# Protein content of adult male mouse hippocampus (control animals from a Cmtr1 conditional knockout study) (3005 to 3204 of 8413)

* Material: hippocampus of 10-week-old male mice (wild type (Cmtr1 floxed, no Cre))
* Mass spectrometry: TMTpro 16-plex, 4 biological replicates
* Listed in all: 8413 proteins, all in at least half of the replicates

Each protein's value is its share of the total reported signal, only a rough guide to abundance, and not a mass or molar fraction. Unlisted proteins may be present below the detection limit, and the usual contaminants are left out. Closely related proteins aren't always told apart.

* Smarca4 [62 ppm]
* Washc1 [62 ppm]
* Pnpla8 [62 ppm]
* Zyg11b [62 ppm]
* Stt3b [62 ppm]
* Cisd3 [62 ppm]
* Dapk1 [62 ppm]
* Mtmr12 [62 ppm]
* Rpl8 [62 ppm]
* Mcam [62 ppm]
* Acbd6 [62 ppm]
* Scn3b [62 ppm]
* Sat2 [62 ppm]
* H1-5 [62 ppm]
* Eif3f [62 ppm]
* Ptcd3 [62 ppm]
* Fbxl18 [62 ppm]
* Unc80 [62 ppm]
* Mtss1 [62 ppm]
* Adnp [62 ppm]
* Ggps1 [62 ppm]
* Dnal1 [62 ppm]
* Arvcf [62 ppm]
* Dnajb5 [62 ppm]
* Ppm1g [62 ppm]
* Clec2l [62 ppm]
* Ttc3 [61 ppm]
* Glyr1 [61 ppm]
* Mtpap [61 ppm]
* Fam210a [61 ppm]
* Cope [61 ppm]
* Tnpo1 [61 ppm]
* Tkfc [61 ppm]
* Snf8 [61 ppm]
* P4ha1 [61 ppm]
* Rufy2 [61 ppm]
* Prkcz [61 ppm]
* Gatm [61 ppm]
* Specc1l [61 ppm]
* Ankrd28 [61 ppm]
* Pon2 [61 ppm]
* Hsd11b1 [61 ppm]
* Smarcb1 [61 ppm]
* Uck1 [61 ppm]
* Uros [61 ppm]
* Dhrs7b [61 ppm]
* Lamtor1 [61 ppm]
* Fntb [61 ppm]
* Map3k4 [61 ppm]
* Slc9a1 [61 ppm]
* Ampd3 [61 ppm]
* Sord [61 ppm]
* Smu1 [61 ppm]
* Lsm2 [61 ppm]
* Fkbp15 [61 ppm]
* Rab8a [61 ppm]
* Ttc39c [60 ppm]
* Cdip1 [60 ppm]
* Lemd3 [60 ppm]
* Dnajc8 [60 ppm]
* Fbxo38 [60 ppm]
* Slc16a1 [60 ppm]
* Pdlim5 [60 ppm]
* Prpf31 [60 ppm]
* Nos1ap [60 ppm]
* Phldb1 [60 ppm]
* Smarcal1 [60 ppm]
* Scyl1 [60 ppm]
* Gde1 [60 ppm]
* Wars2 [60 ppm]
* Tusc3 [60 ppm]
* Gfod1 [60 ppm]
* Gprasp2 [60 ppm]
* Lzts3 [60 ppm]
* Tsr2 [60 ppm]
* Tango2 [60 ppm]
* Trpm3 [60 ppm]
* Frrs1l [60 ppm]
* Ikbkg [60 ppm]
* Ppp6r1 [59 ppm]
* Snrnp70 [59 ppm]
* Pcmtd1 [59 ppm]
* Bcap29 [59 ppm]
* Cox7c [59 ppm]
* Srp54 [59 ppm]
* Ube2r2 [59 ppm]
* Kcnj3 [59 ppm]
* Nup214 [59 ppm]
* Rlbp1 [59 ppm]
* Rpl22 [59 ppm]
* Akt2 [59 ppm]
* Coasy [59 ppm]
* Lmbrd2 [59 ppm]
* Cd109 [59 ppm]
* Gc [59 ppm]
* Khdrbs1 [59 ppm]
* Rbm22 [59 ppm]
* F3 [59 ppm]
* Cdk5rap3 [59 ppm]
* Sh3bgrl3 [59 ppm]
* Usp25 [59 ppm]
* Uvrag [59 ppm]
* Paf1 [59 ppm]
* Alyref [59 ppm]
* Jph1 [59 ppm]
* Galnt17 [59 ppm]
* Cavin1 [59 ppm]
* Rab23 [59 ppm]
* Phka1 [59 ppm]
* Cdc23 [58 ppm]
* Stat1 [58 ppm]
* Adcy3 [58 ppm]
* Gfra1 [58 ppm]
* Hspa13 [58 ppm]
* Slc30a1 [58 ppm]
* Parva [58 ppm]
* Dhrs7 [58 ppm]
* Fkbp8 [58 ppm]
* Rps29 [58 ppm]
* Rundc3a [58 ppm]
* Pds5a [58 ppm]
* Slc9a7 [58 ppm]
* Snrnp40 [58 ppm]
* Ube2h [58 ppm]
* Sphk2 [58 ppm]
* Osgep [58 ppm]
* Mtap [58 ppm]
* Raly [58 ppm]
* Brox [58 ppm]
* Usp31 [58 ppm]
* Creld1 [58 ppm]
* Crip2 [58 ppm]
* Bcar1 [58 ppm]
* Manf [58 ppm]
* Golga5 [58 ppm]
* Vps41 [58 ppm]
* Ston2 [58 ppm]
* Mpc1 [58 ppm]
* Nit1 [58 ppm]
* Kcnip2 [58 ppm]
* Skic8 [58 ppm]
* Gpcpd1 [58 ppm]
* Cfh [57 ppm]
* Parn [57 ppm]
* Ermp1 [57 ppm]
* Acyp1 [57 ppm]
* Fundc2 [57 ppm]
* Thrsp [57 ppm]
* Gipc1 [57 ppm]
* Cpsf1 [57 ppm]
* Bag5 [57 ppm]
* Nup58 [57 ppm]
* Agap1 [57 ppm]
* Gstm2 [57 ppm]
* Dazap1 [57 ppm]
* Mcf2l [57 ppm]
* Ces1c [57 ppm]
* Kpna3 [57 ppm]
* Erh [57 ppm]
* Ppp1r1b [57 ppm]
* Hdac4 [57 ppm]
* Zpr1 [57 ppm]
* Ube2q1 [57 ppm]
* Tcof1 [57 ppm]
* Hepacam [57 ppm]
* Letmd1 [57 ppm]
* Anxa4 [57 ppm]
* Ethe1 [57 ppm]
* Slc25a27 [57 ppm]
* Nell2 [57 ppm]
* Lsm14a [57 ppm]
* Mrps22 [56 ppm]
* Rps12 [56 ppm]
* Aplp2 [56 ppm]
* Prkra [56 ppm]
* Mast4 [56 ppm]
* Fryl [56 ppm]
* Mlf2 [56 ppm]
* Wdr81 [56 ppm]
* Ndufb6 [56 ppm]
* Mtnd4 [56 ppm]
* Nufip2 [56 ppm]
* Sbf2 [56 ppm]
* Adcy8 [56 ppm]
* Hmga1 [56 ppm]
* Ddx21 [56 ppm]
* Il6st [56 ppm]
* Rps15 [56 ppm]
* Ddx19b [56 ppm]
* Tsnax [56 ppm]
* Mark3 [56 ppm]
* Prmt3 [56 ppm]
* Bltp2 [56 ppm]
* Anpep [56 ppm]
* Pnn [56 ppm]
* Pi4kb [56 ppm]
* Tub [56 ppm]
* Bod1l [56 ppm]
* Mbd3 [56 ppm]
* Strada [56 ppm]